# Aedes aegypti AAEL006684 Cytokine-like nuclear factor N-PAC [Q175F8]

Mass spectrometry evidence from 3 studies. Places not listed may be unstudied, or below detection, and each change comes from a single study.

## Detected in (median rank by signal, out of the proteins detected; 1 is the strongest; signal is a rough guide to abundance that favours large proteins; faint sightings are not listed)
midgut	#600 of 2900 (1 study)
testis (Aedes aegypti with Wolbachia pipientis)	#970 of 2400 (1 study)
hemolymph	#730 of 1100 (1 study)

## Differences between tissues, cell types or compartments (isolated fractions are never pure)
early embryo vs testis, in Aedes aegypti: quantified only in testis (n=3)